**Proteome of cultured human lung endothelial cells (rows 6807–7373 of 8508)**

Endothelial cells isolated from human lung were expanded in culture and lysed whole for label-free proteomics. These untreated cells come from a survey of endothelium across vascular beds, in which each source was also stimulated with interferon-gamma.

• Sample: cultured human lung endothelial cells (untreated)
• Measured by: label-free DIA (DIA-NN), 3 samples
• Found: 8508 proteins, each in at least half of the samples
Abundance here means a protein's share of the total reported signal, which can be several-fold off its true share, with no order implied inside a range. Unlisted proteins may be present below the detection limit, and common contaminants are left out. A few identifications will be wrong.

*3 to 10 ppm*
gene name	protein name
ABCA8	ABC-type organic anion transporter ABCA8
ABCC10	ATP-binding cassette sub-family C member 10
ABI3BP	Target of Nesh-SH3
ABTB3	Ankyrin repeat- and BTB/POZ domain-containing protein 3
ACAD10	Acyl-CoA dehydrogenase family member 10
ACAD11	Acyl-CoA dehydrogenase family member 11
ACOT11	Acyl-coenzyme A thioesterase 11
ACTMAP	Actin maturation protease
ADAM19	Disintegrin and metalloproteinase domain-containing protein 19
ADGRA2	Adhesion G protein-coupled receptor A2
AFF1	AF4/FMR2 family member 1
AFG1L	AFG1-like ATPase
AKAP11	A-kinase anchor protein 11
AKTIP	AKT-interacting protein
ALDH1L2	Mitochondrial 10-formyltetrahydrofolate dehydrogenase
ALG10/ALG10B	Dol-P-Glc:Glc(2)Man(9)GlcNAc(2)-PP-Dol alpha-1,2-glucosyltransferase
ALG14	UDP-N-acetylglucosamine transferase subunit ALG14
ANAPC10	Anaphase-promoting complex subunit 10
ANGPT1	Angiopoietin-1
ANK3	Ankyrin-3
ANKRD1	Ankyrin repeat domain-containing protein 1
ANKRD27	Ankyrin repeat domain-containing protein 27
ANKRD44	Serine/threonine-protein phosphatase 6 regulatory ankyrin repeat subunit B
AP3S2	AP-3 complex subunit sigma-2
AP4E1	AP-4 complex subunit epsilon-1
ARG2	Arginase-2, mitochondrial
ARL5B	ADP-ribosylation factor-like protein 5B
ARMC5	Armadillo repeat-containing protein 5
ARRB2	Beta-arrestin-2
ARSD	Arylsulfatase D
ASB3	Ankyrin repeat and SOCS box protein 3
ASF1B	Histone chaperone ASF1B
ATF2	Cyclic AMP-dependent transcription factor ATF-2
ATG14	Beclin 1-associated autophagy-related key regulator
ATG2A	Autophagy-related protein 2 homolog A
ATP9B	Probable phospholipid-transporting ATPase IIB
ATXN1	Ataxin-1
ATXN1L	Ataxin-1-like
BAP1	Ubiquitin carboxyl-terminal hydrolase BAP1
BBS9	Protein PTHB1
BCHE	Cholinesterase
BDH1	D-beta-hydroxybutyrate dehydrogenase, mitochondrial
BEND3	BEN domain-containing protein 3
BLOC1S6	Biogenesis of lysosome-related organelles complex 1 subunit 6
BNIP3	BCL2/adenovirus E1B 19 kDa protein-interacting protein 3
BRD7	Bromodomain-containing protein 7
BTBD10	BTB/POZ domain-containing protein 10
BTBD19	BTB/POZ domain-containing protein 19
BTBD9	BTB/POZ domain-containing protein 9
BUD23	18S rRNA (guanine-N(7))-methyltransferase
C11orf96	Uncharacterized protein C11orf96
C1GALT1C1	C1GALT1-specific chaperone 1
C2CD2L	Phospholipid transfer protein C2CD2L
CABIN1	Calcineurin-binding protein cabin-1
CADPS2	Calcium-dependent secretion activator 2
CASC3	Protein CASC3
CASTOR1	Cytosolic arginine sensor for mTORC1 subunit 1
CASTOR2	Cytosolic arginine sensor for mTORC1 subunit 2
CBFA2T2	Protein CBFA2T2
CCDC174	Coiled-coil domain-containing protein 174
CCNB1	G2/mitotic-specific cyclin-B1
CCNL1	Cyclin-L1
CDH6	Cadherin-6
CDK10	Cyclin-dependent kinase 10
CDKN1B	Cyclin-dependent kinase inhibitor 1B
CENATAC	Centrosomal AT-AC splicing factor
CEND1	Cell cycle exit and neuronal differentiation protein 1
CEP78	Centrosomal protein of 78 kDa
CFLAR	CASP8 and FADD-like apoptosis regulator
CHAF1A	Chromatin assembly factor 1 subunit A
CHAF1B	Chromatin assembly factor 1 subunit B
CHEK1	Serine/threonine-protein kinase Chk1
CHFR	E3 ubiquitin-protein ligase CHFR
CHST7	Carbohydrate sulfotransferase 7
CHSY1	Chondroitin sulfate synthase 1
CIB1	Calcium and integrin-binding protein 1
CISD3	CDGSH iron-sulfur domain-containing protein 3, mitochondrial
CIT	Citron Rho-interacting kinase
CLEC11A	C-type lectin domain family 11 member A
CLSTN1	Calsyntenin-1
CLSTN3	Calsyntenin-3
CMTR2	Cap-specific mRNA (nucleoside-2'-O-)-methyltransferase 2
COL11A1	Collagen alpha-1(XI) chain
COP1	E3 ubiquitin-protein ligase COP1
COQ3	Ubiquinone biosynthesis O-methyltransferase, mitochondrial
CPNE5	Copine-5
CRACD	Capping protein-inhibiting regulator of actin dynamics
CTH	Cystathionine gamma-lyase
CUEDC1	CUE domain-containing protein 1
CXCR4	C-X-C chemokine receptor type 4
CYP2S1	Cytochrome P450 2S1
CYP2U1	Cytochrome P450 2U1
DCAF11	DDB1- and CUL4-associated factor 11
DCUN1D4	DCN1-like protein 4
DENND4A	C-myc promoter-binding protein
DGAT1	Diacylglycerol O-acyltransferase 1
DGKH	Diacylglycerol kinase eta
DHX34	Probable ATP-dependent RNA helicase DHX34
DIXDC1	Dixin
DMD	Dystrophin
DMXL2	DmX-like protein 2
DNAAF2	Protein kintoun
DNAAF9	Dynein axonemal assembly factor 9
DNAJA4	DnaJ homolog subfamily A member 4
DNMT3A	DNA (cytosine-5)-methyltransferase 3A
DOLPP1	Dolichyldiphosphatase 1
DPH6	Diphthine--ammonia ligase
DPY19L4	Probable C-mannosyltransferase DPY19L4
DTNA	Dystrobrevin alpha
DUSP14	Dual specificity protein phosphatase 14
DUSP6	Dual specificity protein phosphatase 6
DXO	Decapping and exoribonuclease protein
EDEM1	ER degradation-enhancing alpha-mannosidase-like protein 1
EFEMP2	EGF-containing fibulin-like extracellular matrix protein 2
ENO3	Beta-enolase
ENTPD5	Nucleoside diphosphate phosphatase ENTPD5
EPB41L4A	Band 4.1-like protein 4A
ERICH1	Glutamate-rich protein 1
ESS2	Splicing factor ESS-2 homolog
EVI5L	EVI5-like protein
EXD3	Exonuclease mut-7 homolog
EXT1	Exostosin-1
FAM107A	Actin-associated protein FAM107A
FAM111A	Serine protease FAM111A
FAM174A	Membrane protein FAM174A
FAM222B	Protein FAM222B
FAM83G	Protein FAM83G
FAM8A1	Protein FAM8A1
FARP2	FERM, ARHGEF and pleckstrin domain-containing protein 2
FASTKD1	FAST kinase domain-containing protein 1, mitochondrial
FBXL19	F-box/LRR-repeat protein 19
FBXL6	F-box/LRR-repeat protein 6
FBXW11	F-box/WD repeat-containing protein 11
FGFR1	Fibroblast growth factor receptor 1
FOXJ3	Forkhead box protein J3
FRA10AC1	Protein FRA10AC1
GAB1	GRB2-associated-binding protein 1
GABBR2	Gamma-aminobutyric acid type B receptor subunit 2
GAS6	Growth arrest-specific protein 6
GINS2	DNA replication complex GINS protein PSF2
GLIPR1	Glioma pathogenesis-related protein 1
GLRX2	Glutaredoxin-2, mitochondrial
GNG2	Guanine nucleotide-binding protein G(I)/G(S)/G(O) subunit gamma-2
GNPTG	N-acetylglucosamine-1-phosphotransferase subunit gamma
GPATCH11	G patch domain-containing protein 11
GPATCH2	G patch domain-containing protein 2
GPBP1	Vasculin
GPN3	GPN-loop GTPase 3
GPR180	Integral membrane protein GPR180
GPRASP2	G-protein coupled receptor-associated sorting protein 2
GPRC5B	G-protein coupled receptor family C group 5 member B
GPX3	Glutathione peroxidase 3
GPX7	Glutathione peroxidase 7
GRK6	G protein-coupled receptor kinase 6
GTPBP3	5-taurinomethyluridine-[tRNA] synthase subunit GTPB3, mitochondrial
GTPBP8	GTP-binding protein 8
HABP2	Factor VII-activating protease
HAUS2	HAUS augmin-like complex subunit 2
HAUS3	HAUS augmin-like complex subunit 3
HAUS7	HAUS augmin-like complex subunit 7
HAUS8	HAUS augmin-like complex subunit 8
HDAC8	Histone deacetylase 8
HEATR6	HEAT repeat-containing protein 6
HERC3	Probable E3 ubiquitin-protein ligase HERC3
HLCS	Biotin--protein ligase
HMBOX1	Homeobox-containing protein 1
HMCES	Abasic site processing protein HMCES
HNMT	Histamine N-methyltransferase
HPS3	BLOC-2 complex member HPS3
HPS5	BLOC-2 complex member HPS5
HSD17B2	17-beta-hydroxysteroid dehydrogenase type 2
HUS1	Checkpoint protein HUS1
ICA1	Islet cell autoantigen 1
ICOSLG	ICOS ligand
ID3	DNA-binding protein inhibitor ID-3
IFIH1	Interferon-induced helicase C domain-containing protein 1
IFIT1	Antiviral innate immune response effector IFIT1
IFT172	Intraflagellar transport protein 172 homolog
IFT20	Intraflagellar transport protein 20 homolog
IFT74	Intraflagellar transport protein 74 homolog
IL17RA	Interleukin-17 receptor A
IL4I1	L-amino-acid oxidase
ILRUN	Protein ILRUN
INO80	Chromatin-remodeling ATPase INO80
INPP5A	Inositol polyphosphate-5-phosphatase A
IRF2	Interferon regulatory factor 2
IRF9	Interferon regulatory factor 9
ITGA1	Integrin alpha-1
JMJD4	2-oxoglutarate and iron-dependent oxygenase JMJD4
JMJD7	Bifunctional peptidase and (3S)-lysyl hydroxylase JMJD7
JMY	Junction-mediating and -regulatory protein
JOSD2	Josephin-2
JUNB	Transcription factor JunB
KAT8	Histone acetyltransferase KAT8
KDM8	Bifunctional peptidase and arginyl-hydroxylase JMJD5
KIF14	Kinesin-like protein KIF14
KIF16B	Kinesin-like protein KIF16B
KLHL13	Kelch-like protein 13
KLHL20	Kelch-like protein 20
KLHL7	Kelch-like protein 7
KRTDAP	Keratinocyte differentiation-associated protein
LAMA2	Laminin subunit alpha-2
LARP1B	La-related protein 1B
LATS1	Serine/threonine-protein kinase LATS1
LBH	Protein LBH
LENG1	Leukocyte receptor cluster member 1
LGALSL	Galectin-related protein
LHPP	Phospholysine phosphohistidine inorganic pyrophosphate phosphatase
LIN9	Protein lin-9 homolog
LMBR1	Limb region 1 protein homolog
LPIN2	Phosphatidate phosphatase LPIN2
LRATD2	Protein LRATD2
LRRC8E	Volume-regulated anion channel subunit LRRC8E
LTBR	Tumor necrosis factor receptor superfamily member 3
MARCHF3	E3 ubiquitin-protein ligase MARCHF3
MARCHF6	E3 ubiquitin-protein ligase MARCHF6
MBIP	MAP3K12-binding inhibitory protein 1
MED7	Mediator of RNA polymerase II transcription subunit 7
MERTK	Tyrosine-protein kinase Mer
MEX3A	RNA-binding protein MEX3A
MEX3B	RNA-binding protein MEX3B
MICB	MHC class I polypeptide-related sequence B
MIER2	Mesoderm induction early response protein 2
MITD1	MIT domain-containing protein 1
MSL3	MSL complex subunit 3
MSMO1	Methylsterol monooxygenase 1
MTERF3	Transcription termination factor 3, mitochondrial
MTSS2	Protein MTSS 2
MYO9A	Unconventional myosin-IXa
NAA80	N-alpha-acetyltransferase 80
NACAD	NAC-alpha domain-containing protein 1
NACC2	Nucleus accumbens-associated protein 2
NATD1	Protein NATD1
NAV3	Neuron navigator 3
NCAPG2	Condensin-2 complex subunit G2
NCF1B	Putative neutrophil cytosol factor 1B
NDUFAF6	NADH dehydrogenase (ubiquinone) complex I, assembly factor 6
NEIL1	Endonuclease 8-like 1
NFATC3	Nuclear factor of activated T-cells, cytoplasmic 3
NFX1	Transcriptional repressor NF-X1
NLRP2	NACHT, LRR and PYD domains-containing protein 2
NOL12	Nucleolar protein 12
NPDC1	Neural proliferation differentiation and control protein 1
NPR2	Atrial natriuretic peptide receptor 2
NR2C2AP	Nuclear receptor 2C2-associated protein
NR3C1	Glucocorticoid receptor
NSD2	Histone-lysine N-methyltransferase NSD2
NSMCE1	Non-structural maintenance of chromosomes element 1 homolog
NSMCE2	E3 SUMO-protein ligase NSE2
NSRP1	Nuclear speckle splicing regulatory protein 1
NSUN6	tRNA (cytosine(72)-C(5))-methyltransferase NSUN6
NUDT22	Uridine diphosphate glucose pyrophosphatase NUDT22
NUF2	Kinetochore protein Nuf2
NXT1	NTF2-related export protein 1
OAS1	2'-5'-oligoadenylate synthase 1
OBI1	ORC ubiquitin ligase 1
ORAI1	Calcium release-activated calcium channel protein 1
ORMDL3	ORM1-like protein 3
OSBP2	Oxysterol-binding protein 2
OSCP1	Protein OSCP1
OSGEPL1	tRNA N6-adenosine threonylcarbamoyltransferase, mitochondrial
PAN2	PAN2-PAN3 deadenylation complex catalytic subunit PAN2
PAPOLG	Poly(A) polymerase gamma
PARP2	Poly [ADP-ribose] polymerase 2
PAXIP1	PAX-interacting protein 1
PCDHGB5	Protocadherin gamma-B5
PCMTD2	Protein-L-isoaspartate O-methyltransferase domain-containing protein 2
PDGFA	Platelet-derived growth factor subunit A
PDGFD	Platelet-derived growth factor D
PECR	Peroxisomal trans-2-enoyl-CoA reductase
PGAP1	GPI inositol-deacylase
PHC3	Polyhomeotic-like protein 3
PHF20L1	PHD finger protein 20-like protein 1
PHF8	Histone lysine demethylase PHF8
PIAS2	E3 SUMO-protein ligase PIAS2
PIGN	GPI ethanolamine phosphate transferase 1
PIGU	GPI-anchor transamidase component PIGU
PIK3CD	Phosphatidylinositol 4,5-bisphosphate 3-kinase catalytic subunit delta isoform
PITPNM1	Membrane-associated phosphatidylinositol transfer protein 1
PJA1	E3 ubiquitin-protein ligase Praja-1
PLCL1	Inactive phospholipase C-like protein 1
PLEK2	Pleckstrin-2
PLPP1	Phospholipid phosphatase 1
PNKD	Probable thioesterase PNKD
PNPLA4	Patatin-like phospholipase domain-containing protein 4
POMT2	Protein O-mannosyl-transferase 2
PPP1R3D	Protein phosphatase 1 regulatory subunit 3D
PPP2R3A	Serine/threonine-protein phosphatase 2A regulatory subunit B'' subunit alpha
PRDM10	PR domain zinc finger protein 10
PRIM2	DNA primase large subunit
PRKG1	cGMP-dependent protein kinase 1
PRKX	cAMP-dependent protein kinase catalytic subunit PRKX
PTAR1	Protein prenyltransferase alpha subunit repeat-containing protein 1
PTCD1	Pentatricopeptide repeat-containing protein 1, mitochondrial
PTGIS	Prostacyclin synthase
PTGS2	Prostaglandin G/H synthase 2
PTPRJ	Receptor-type tyrosine-protein phosphatase eta
PUS7L	Pseudouridylate synthase PUS7L
R3HDM1	R3H domain-containing protein 1
RAB3IP	Rab-3A-interacting protein
RACGAP1	Rac GTPase-activating protein 1
RAD1	Cell cycle checkpoint protein RAD1
RAD9A	Cell cycle checkpoint control protein RAD9A
RASSF3	Ras association domain-containing protein 3
RAVER2	Ribonucleoprotein PTB-binding 2
RCCD1	RCC1 domain-containing protein 1
RENBP	N-acylglucosamine 2-epimerase
REPIN1	DNA-binding protein REPIN1
RERE	Arginine-glutamic acid dipeptide repeats protein
RGCC	Regulator of cell cycle RGCC
RGL1	Ral guanine nucleotide dissociation stimulator-like 1
RGPD1/RGPD2	RANBP2-like and GRIP domain-containing protein 1
RHOF	Rho-related GTP-binding protein RhoF
RIC8B	Chaperone Ric-8B
RIOX2	Ribosomal oxygenase 2
RLF	Zinc finger protein Rlf
RLIM	E3 ubiquitin-protein ligase RLIM
RNASEH1	Ribonuclease H1
RNF34	E3 ubiquitin-protein ligase RNF34
RNFT1	E3 ubiquitin-protein ligase RNFT1
RNPC3	RNA-binding region-containing protein 3
RP9	Retinitis pigmentosa 9 protein
RPAP2	Putative RNA polymerase II subunit B1 CTD phosphatase RPAP2
RPGR	X-linked retinitis pigmentosa GTPase regulator
RPUSD3	Mitochondrial mRNA pseudouridine synthase RPUSD3
RPUSD4	Pseudouridylate synthase RPUSD4, mitochondrial
RSBN1	Lysine-specific demethylase 9
RUNDC1	RUN domain-containing protein 1
RYBP	RING1 and YY1-binding protein
SAC3D1	SAC3 domain-containing protein 1
SAP30	Histone deacetylase complex subunit SAP30
SARM1	NAD(+) hydrolase SARM1
SAT2	Thialysine N-epsilon-acetyltransferase
SCYL3	Protein-associating with the carboxyl-terminal domain of ezrin
SDC3	Syndecan-3
SDCBP2	Syntenin-2
SELENOW	Selenoprotein W
SEMA3D	Semaphorin-3D
SEMA4B	Semaphorin-4B
SEPSECS	O-phosphoseryl-tRNA(Sec) selenium transferase
SERPINF1	Pigment epithelium-derived factor
SGK3	Serine/threonine-protein kinase Sgk3
SGPP1	Sphingosine-1-phosphate phosphatase 1
SHROOM1	Protein Shroom1
SIMC1	SUMO-interacting motif-containing protein 1
SIPA1L1	Signal-induced proliferation-associated 1-like protein 1
SLC12A6	Solute carrier family 12 member 6
SLC19A1	Reduced folate transporter
SLC25A28	Mitoferrin-2
SLC29A3	Equilibrative nucleoside transporter 3
SLC39A3	Zinc transporter ZIP3
SLC66A2	Solute carrier family 66 member 2
SLU7	Pre-mRNA-splicing factor SLU7
SMIM8	Small integral membrane protein 8
SMURF1	E3 ubiquitin-protein ligase SMURF1
SMYD2	N-lysine methyltransferase SMYD2
SNX30	Sorting nexin-30
SOX17	Transcription factor SOX-17
SOX4	Transcription factor SOX-4
SP1	Transcription factor Sp1
SP110	Sp110 nuclear body protein
SPAG1	Sperm-associated antigen 1
SPATA33	Spermatogenesis-associated protein 33
STBD1	Starch-binding domain-containing protein 1
STK32C	Serine/threonine-protein kinase 32C
STYX	Serine/threonine/tyrosine-interacting protein
SUPT20H	Transcription factor SPT20 homolog
SURF2	Surfeit locus protein 2
SYNGR1	Synaptogyrin-1
TADA1	Transcriptional adapter 1
TARBP1	tRNA (guanosine(18)-2'-O)-methyltransferase TARBP1
TASP1	Threonine aspartase 1
TBC1D16	TBC1 domain family member 16
TDRP	Testis development-related protein
TEAD1	Transcriptional enhancer factor TEF-1
TEAD4	Transcriptional enhancer factor TEF-3
TEFM	Transcription elongation factor, mitochondrial
TENM2	Teneurin-2
TENT2	Poly(A) RNA polymerase GLD2
TEPSIN	AP-4 complex accessory subunit Tepsin
TGIF1	Homeobox protein TGIF1
TGS1	Trimethylguanosine synthase
THAP12	52 kDa repressor of the inhibitor of the protein kinase
TIMM17A	Mitochondrial import inner membrane translocase subunit Tim17-A
TIMMDC1	Complex I assembly factor TIMMDC1, mitochondrial
TLN2	Talin-2
TMCO4	Transmembrane and coiled-coil domain-containing protein 4
TMEM168	Transmembrane protein 168
TMEM185B	Transmembrane protein 185B
TMTC4	Protein O-mannosyl-transferase TMTC4
TNFRSF10A	Tumor necrosis factor receptor superfamily member 10A
TNFRSF6B	Tumor necrosis factor receptor superfamily member 6B
TNRC6C	Trinucleotide repeat-containing gene 6C protein
TONSL	Tonsoku-like protein
TRAF3	TNF receptor-associated factor 3
TRAPPC14	Trafficking protein particle complex subunit 14
TRAPPC6A	Trafficking protein particle complex subunit 6A
TRIM41	E3 ubiquitin-protein ligase TRIM41
TRIM59	Tripartite motif-containing protein 59
TRMT11	tRNA (guanine(10)-N(2))-methyltransferase TRMT11
TSC1	Hamartin
TTK	Dual specificity protein kinase TTK
TTPAL	Alpha-tocopherol transfer protein-like
TUBA8	Tubulin alpha-8 chain
TULP3	Tubby-related protein 3
TUSC3	Dolichyl-diphosphooligosaccharide--protein glycosyltransferase subunit TUSC3
TUT1	Speckle targeted PIP5K1A-regulated poly(A) polymerase
TXNL4B	Thioredoxin-like protein 4B
UBE2C	Ubiquitin-conjugating enzyme E2 C
UBE2J2	Ubiquitin-conjugating enzyme E2 J2
UBL3	Ubiquitin-like protein 3
UGCG	Ceramide glucosyltransferase
ULBP2	UL16-binding protein 2
ULK1	Serine/threonine-protein kinase ULK1
UNC13D	Protein unc-13 homolog D
UNC93B1	Protein unc-93 homolog B1
UNK	RING finger protein unkempt homolog
UPRT	Uracil phosphoribosyltransferase homolog
USP20	Ubiquitin carboxyl-terminal hydrolase 20
USP33	Ubiquitin carboxyl-terminal hydrolase 33
USP36	Ubiquitin carboxyl-terminal hydrolase 36
UTP23	rRNA-processing protein UTP23 homolog
VGLL4	Transcription cofactor vestigial-like protein 4
VLDLR	Very low-density lipoprotein receptor
VPS13D	Intermembrane lipid transfer protein VPS13D
VPS54	Vacuolar protein sorting-associated protein 54
WDR20	WD repeat-containing protein 20
WDR83	WD repeat domain-containing protein 83
WDR89	WD repeat-containing protein 89
WWC2	Protein WWC2
YAF2	YY1-associated factor 2
YDJC	Carbohydrate deacetylase
YOD1	Ubiquitin thioesterase OTU1
YPEL5	Protein yippee-like 5
ZBTB33	Transcriptional regulator Kaiso
ZC3H10	Zinc finger CCCH domain-containing protein 10
ZFAND3	AN1-type zinc finger protein 3
ZFPM1	Zinc finger protein ZFPM1
ZNF24	Zinc finger protein 24
ZNF280C	Zinc finger protein 280C
ZNF316	Zinc finger protein 316
ZNF384	Zinc finger protein 384
ZNF451	E3 SUMO-protein ligase ZNF451
ZNF521	Zinc finger protein 521
ZNF592	Zinc finger protein 592
ZNF787	Zinc finger protein 787
ZNHIT3	Zinc finger HIT domain-containing protein 3
ZNHIT6	Box C/D snoRNA protein 1
ZNRF1	E3 ubiquitin-protein ligase ZNRF1
ZNRF2	E3 ubiquitin-protein ligase ZNRF2

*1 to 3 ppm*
gene	name
ACTR3B	Actin-related protein 3B
ALKBH7	Alpha-ketoglutarate-dependent dioxygenase alkB homolog 7, mitochondrial
APOBEC3B	DNA dC->dU-editing enzyme APOBEC-3B
APOBEC3F	DNA dC->dU-editing enzyme APOBEC-3F
ARHGAP25	Rho GTPase-activating protein 25
ASXL2	Putative Polycomb group protein ASXL2
AUH	Methylglutaconyl-CoA hydratase, mitochondrial
BRD9	Bromodomain-containing protein 9
CAMK4	Calcium/calmodulin-dependent protein kinase type IV
CCDC102A	Coiled-coil domain-containing protein 102A
CD70	CD70 antigen
CDH11	Cadherin-11
CDK2AP1	Cyclin-dependent kinase 2-associated protein 1
CDR2	Cerebellar degeneration-related protein 2
CENPA	Histone H3-like centromeric protein A
CFAP36	Cilia- and flagella-associated protein 36
CHST1	Carbohydrate sulfotransferase 1
CHTF18	Chromosome transmission fidelity protein 18 homolog
CLASRP	CLK4-associating serine/arginine rich protein
CLEC1A	C-type lectin domain family 1 member A
CSGALNACT2	Chondroitin sulfate N-acetylgalactosaminyltransferase 2
DCP2	m7GpppN-mRNA hydrolase
DSN1	Kinetochore-associated protein DSN1 homolog
DSP	Desmoplakin
DVL1	Segment polarity protein dishevelled homolog DVL-1
EEIG1	Early estrogen-induced gene 1 protein
ELAVL2	ELAV-like protein 2
EZH2	Histone-lysine N-methyltransferase EZH2
FAAP100	Fanconi anemia core complex-associated protein 100
FAM3A	Protein FAM3A
FBXL7	F-box/LRR-repeat protein 7
FBXW8	F-box/WD repeat-containing protein 8
FOSL2	Fos-related antigen 2
FOXC2	Forkhead box protein C2
FUT1	Galactoside alpha-(1,2)-fucosyltransferase 1
GGACT	Gamma-glutamylaminecyclotransferase
HBP1	HMG box-containing protein 1
HERPUD1	Homocysteine-responsive endoplasmic reticulum-resident ubiquitin-like domain member 1 protein
HMGXB4	HMG domain-containing protein 4
HSD17B14	L-fucose dehydrogenase
IDNK	Probable gluconokinase
IFNGR1	Interferon gamma receptor 1
IFT57	Intraflagellar transport protein 57 homolog
IGSF8	Immunoglobulin superfamily member 8
JMJD1C	Probable JmjC domain-containing histone demethylation protein 2C
KAT2A	Histone acetyltransferase KAT2A
KCT2	Keratinocyte-associated transmembrane protein 2
KIF21A	Kinesin-like protein KIF21A
KIFC1	Kinesin-like protein KIFC1
KLHL12	Kelch-like protein 12
KLHL26	Kelch-like protein 26
KLHL36	Kelch-like protein 36
LDB1	LIM domain-binding protein 1
LIAS	Lipoyl synthase, mitochondrial
LIN54	Protein lin-54 homolog
LYRM1	LYR motif-containing protein 1
MAGED4	Melanoma-associated antigen D4
MAP2K5	Dual specificity mitogen-activated protein kinase kinase 5
MAP4K3	Mitogen-activated protein kinase kinase kinase kinase 3
MAST3	Microtubule-associated serine/threonine-protein kinase 3
MED28	Mediator of RNA polymerase II transcription subunit 28
MEX3C	RNA-binding E3 ubiquitin-protein ligase MEX3C
MPLKIP	M-phase-specific PLK1-interacting protein
MSL2	E3 ubiquitin-protein ligase MSL2
MTURN	Maturin
NAB2	NGFI-A-binding protein 2
NCAPD3	Condensin-2 complex subunit D3
NFATC4	Nuclear factor of activated T-cells, cytoplasmic 4
NRDE2	Nuclear exosome regulator NRDE2
NSD3	Histone-lysine N-methyltransferase NSD3
NTAQ1	Protein N-terminal glutamine amidohydrolase
NUP210	Nuclear pore membrane glycoprotein 210
NYNRIN	Protein NYNRIN
OCLN	Occludin
PABIR1	PPP2R1A-PPP2R2A-interacting phosphatase regulator 1
PATZ1	POZ-, AT hook-, and zinc finger-containing protein 1
PDSS1	All trans-polyprenyl-diphosphate synthase PDSS1
PEX6	Peroxisomal ATPase PEX6
PGF	Placenta growth factor
PGK2	Phosphoglycerate kinase 2
PHETA1	Sesquipedalian-1
PHETA2	Sesquipedalian-2
PHF21A	PHD finger protein 21A
PHLDA3	Pleckstrin homology-like domain family A member 3
PIGQ	Phosphatidylinositol N-acetylglucosaminyltransferase subunit Q
PKNOX1	Homeobox protein PKNOX1
POLR3H	DNA-directed RNA polymerase III subunit RPC8
PRMT2	Protein arginine N-methyltransferase 2
PROSER1	Proline and serine-rich protein 1
PRR11	Proline-rich protein 11
PRR5L	Proline-rich protein 5-like
PSEN2	Presenilin-2
RAPGEF5	Rap guanine nucleotide exchange factor 5
RECQL5	ATP-dependent DNA helicase Q5
REXO1	RNA exonuclease 1 homolog
RNF146	E3 ubiquitin-protein ligase RNF146
SARAF	Store-operated calcium entry-associated regulatory factor
SAV1	Protein salvador homolog 1
SCARF2	Scavenger receptor class F member 2
SERPINE2	Glia-derived nexin
SFXN5	Sideroflexin-5
SGMS1	Phosphatidylcholine:ceramide cholinephosphotransferase 1
SLC25A40	Mitochondrial glutathione transporter SLC25A40
SLC35B3	Adenosine 3'-phospho 5'-phosphosulfate transporter 2
SLCO2A1	Solute carrier organic anion transporter family member 2A1
SP140L	Nuclear body protein SP140-like protein
TAF1	Transcription initiation factor TFIID subunit 1
THSD7A	Thrombospondin type-1 domain-containing protein 7A
TLR3	Toll-like receptor 3
TRANK1	TPR and ankyrin repeat-containing protein 1
TSEN2	tRNA-splicing endonuclease subunit Sen2
TSTD2	Thiosulfate sulfurtransferase/rhodanese-like domain-containing protein 2
UBXN2A	UBX domain-containing protein 2A
VAMP4	Vesicle-associated membrane protein 4
XPA	DNA repair protein complementing XP-A cells
ZDHHC4	Palmitoyltransferase ZDHHC4
ZNF281	Zinc finger protein 281